# PC O-24:1_16:0

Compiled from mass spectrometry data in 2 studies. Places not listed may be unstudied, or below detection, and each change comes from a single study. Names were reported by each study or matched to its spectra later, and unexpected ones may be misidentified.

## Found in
HEK293 cells (Homo sapiens) | 1 study
PANC-1 cells (Homo sapiens) | 1 study
MIA PaCa-2 cells (Homo sapiens) | 1 study

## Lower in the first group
human MiaPaCa2 pancreatic cancer cells | gemcitabine-resistant vs control | 1.8× (n=3)